# Znf771, Zinc finger protein 771, Mus musculus [Q8BJ90]

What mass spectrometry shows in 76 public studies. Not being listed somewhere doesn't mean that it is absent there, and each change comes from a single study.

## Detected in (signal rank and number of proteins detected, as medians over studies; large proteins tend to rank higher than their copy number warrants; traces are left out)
- MutuDC cells — no. 1600 of 6400 (1 study)
- fetal liver HSPCs — no. 1200 of 3300 (1 study)
- posterior presomitic mesoderm — no. 2600 of 7400 (1 study)
- anterior presomitic mesoderm — no. 2700 of 7500 (1 study)
- somites — no. 2800 of 7500 (1 study)
- induced regulatory T cells — no. 2100 of 3800 (1 study)
- BMA3.1A7 cells — no. 3000 of 5500 (1 study)
- mIMCD-3 cells — no. 2800 of 4700 (1 study)
- retina — no. 3300 of 5800 (3 studies, 2700 to 4600)
- embryonic stem cells — no. 3400 of 6400 (6 studies, 1900 to 5000)
- Hepa 1-6 cells — no. 3800 of 7800 (1 study)
- head — no. 3300 of 5800 (1 study)
- spinal cord stem cell cultures — no. 3000 of 4900 (1 study)
- activated CD4+ T cells — no. 3100 of 4800 (1 study)
- heart — no. 3100 of 4900 (1 study)
- embryo — no. 3400 of 5400 (2 studies, 3000 to 3700)
- blood progenitor cells — no. 4100 of 8300 (1 study)
- BV-2 cells — no. 3600 of 6100 (2 studies, 3400 to 3700)
- small cell lung cancer cells — no. 3500 of 5700 (1 study)
- CD4+ T cells — no. 4100 of 7500 (2 studies, 3700 to 4500)
- immortalized bone marrow-derived macrophages — no. 3800 of 6300 (1 study)
- cortical neurons — no. 4200 of 7300 (2 studies, 4100 to 4200)
- thymus — no. 4400 of 7900 (2 studies, 3600 to 5200)
- RAW264.7 cells — no. 3900 of 6200 (1 study)
- J774A.1 cells — no. 3900 of 5900 (1 study)
- mast cells — no. 4100 of 6600 (1 study)
- Ba/F3 cells — no. 3800 of 5700 (1 study)
- embryonic fibroblasts — no. 4200 of 6900 (8 studies, middle half 4000 to 4500)
- bone marrow inflammatory monocytes — no. 4200 of 6700 (1 study)
- B cells — no. 4300 of 7000 (2 studies, 4100 to 4500)
- kidney — no. 4600 of 8100 (2 studies, 2700 to 6600)
- microglia — no. 4500 of 7400 (3 studies, 3400 to 5000)
- embryo head — no. 4600 of 7400 (1 study)
- liver — no. 4900 of 8500 (2 studies, 3800 to 6100)
- Th2 cells — no. 4600 of 7200 (2 studies, 4400 to 4900)
- primary neurons — no. 5300 of 9200 (1 study)
- IMG microglial cells — no. 4900 of 7800 (2 studies, 4300 to 5500)
- pancreas — no. 4900 of 7900 (1 study)
- hematopoietic progenitor cells — no. 4500 of 6600 (1 study)
- thoracic aorta — no. 5000 of 7900 (1 study)
- spinal cord macrophages — no. 5200 of 8400 (1 study)
- activated B cells — no. 5000 of 7800 (2 studies, 4800 to 5200)
- CD8+ T cells — no. 5000 of 7500 (2 studies, 4800 to 5100)
- T cells — no. 5100 of 7400 (1 study)
- brain — no. 6000 of 9900 (1 study)
- hepatoma cells — no. 5700 of 8600 (1 study)
- hippocampus — no. 5800 of 8400 (1 study)
- testis — no. 5900 of 8600 (1 study)
- kidney glomerulus — no. 6100 of 8800 (1 study)
- glomeruli — no. 6700 of 9700 (1 study)

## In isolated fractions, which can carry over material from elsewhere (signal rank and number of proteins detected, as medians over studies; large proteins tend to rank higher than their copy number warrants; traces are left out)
- embryonic stem cells, chromatin — no. 1200 of 6100 (2 studies, 960 to 1400)

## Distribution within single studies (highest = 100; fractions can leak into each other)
- late 1-cell embryo 100, morula 87, late 2-cell embryo 78, MII oocytes 73, down to blastocyst 18
- microglia 100, BV-2 cells 12, cultured microglia 10
- fractions of neural stem cells: nucleus 100, cytosol 52, whole 43

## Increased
- B cells purified from lymph nodes of adult C57BL/6 mice; anti-IgM + IL-4 (40 h) vs naive: 1.6-fold (n=3)
- CD8+ T cells from wild-type mice; CD3/CD28 stimulation for 48 h vs not stimulated, Foxk1 knockout: 1.9-fold (n=4)
- cultured early preimplantation embryos of mice; cycloheximide (9 h) vs untreated (9 h): 2.8-fold (n=2)
- mouse embryonic stem cell-derived gastruloids; 48 h vs 0 h: 1.6-fold (n=3)
- mouse embryonic stem cell-derived gastruloids; 72 h vs 0 h: 2.4-fold (n=3)
- mouse embryonic stem cell-derived gastruloids; 96 h vs 0 h: 1.7-fold (n=3)
- mouse embryonic stem cell-derived gastruloids; 120 h vs 0 h: 1.6-fold (n=3)
- sorted male germ cells from mouse testis; round spermatids vs late diplotene spermatocytes: 1.5-fold (n=3)
- sorted male germ cells from mouse testis; zygotene vs leptotene spermatocytes: 2.3-fold (n=3)
- sorted male germ cells from mouse testis; early pachytene vs zygotene spermatocytes: 4.3-fold (n=3)

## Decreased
- primary B cells from mouse lymph nodes; activated vs naive: 1.7-fold (n=3)
- B cells purified from lymph nodes of adult C57BL/6 mice; anti-CD40 (40 h) vs naive: 1.7-fold (n=3)
- B cells purified from lymph nodes of adult C57BL/6 mice; anti-IgM (40 h) vs naive: 1.6-fold (n=3)
- B cells purified from lymph nodes of adult C57BL/6 mice; anti-IgM + anti-CD40 (40 h) vs naive: 1.6-fold (n=3)
- kidney of C57BL/6J mice; 4 weeks vs 1 week of age: 2.6-fold (n=10)
- mouse MBEC4 brain microvascular endothelial cells; low arginine vs normal arginine medium, both with GCN2iB: 1.5-fold (n=3)
- mouse embryonic fibroblast (MEF) cells; osmotic stress (sucrose 450 mosm/L, 24 h) vs control medium, both mock transfected: 2.2-fold (n=5)
- pancreas of mice; cerulein-induced acute pancreatitis vs sham: 1.6-fold (n=6)
- sorted male germ cells from mouse testis; early diplotene vs late pachytene spermatocytes: 1.8-fold (n=3)

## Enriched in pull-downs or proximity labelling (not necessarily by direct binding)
- anti-FLAG pull-downs from culture supernatant of mouse SIM-A9 microglial cells with doxycycline-induced HMGB1 expression; p3xFlag-HMGB1 pull-down vs non-tagged HMGB1 control, both LPS-treated: 3.5-fold (n=3)

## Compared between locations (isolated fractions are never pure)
- mouse neural stem cells; nucleus vs whole cell input: 2.4-fold higher (n=4)
- mouse neural stem cells; nucleus vs cytosol: 1.9-fold higher (n=4)